**Akkermansia muciniphila rplI, Large ribosomal subunit protein bL9 [B2URE5]**

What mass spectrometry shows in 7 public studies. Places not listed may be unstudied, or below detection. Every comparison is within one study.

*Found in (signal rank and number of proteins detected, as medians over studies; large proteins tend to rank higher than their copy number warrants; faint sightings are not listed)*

- cultured cells	rank 110 of 1300 (5 studies, 15 to 320)
- feces (Mus musculus with Bacteroides caecimuris with Akkermansia muciniphila)	rank 1200 of 3900 (1 study)

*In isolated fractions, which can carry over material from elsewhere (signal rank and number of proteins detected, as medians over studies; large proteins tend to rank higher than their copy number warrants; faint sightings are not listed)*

- cultured cells, extracellular vesicles	rank 6 of 1200 (1 study)
- cultured cells, EV-free supernatant	rank 130 of 1000 (1 study)

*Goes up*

- feces of gnotobiotic mice colonized with Bacteroides caecimuris; added Akkermansia muciniphila vs Bacteroides caecimuris alone, in control mice: quantified only in wild type, +Akkermansia (n=6)
- feces of gnotobiotic mice colonized with Bacteroides caecimuris; added Akkermansia muciniphila vs Bacteroides caecimuris alone, in Hsp60-deleted mice: quantified only in Hsp60 deletion, +Akkermansia (n=6)

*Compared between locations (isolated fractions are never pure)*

- secreted fractions of Akkermansia muciniphila culture medium; extracellular vesicles vs EV-free supernatant: 2.3× higher (n=3)